== Uncharacterized protein (PTPMT1) in Gallus gallus [F1ND18] ==

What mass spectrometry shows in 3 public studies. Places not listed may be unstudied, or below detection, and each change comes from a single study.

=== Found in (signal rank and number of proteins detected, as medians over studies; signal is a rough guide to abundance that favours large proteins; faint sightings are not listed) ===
chondrogenic micromass culture; #2900 of 5900 (1 study)
DT40 cells; #4100 of 6100 (1 study)

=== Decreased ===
chondrogenic micromass cultures from chicken embryonic limb bud chondroprogenitor cells | day 15 vs day 1 of chondrogenic culture | 1.6-fold (n=3)

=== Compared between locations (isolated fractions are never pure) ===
Gallus gallus embryo cells | migrasomes (trypsin) vs cell body | 1.5-fold higher (n=2)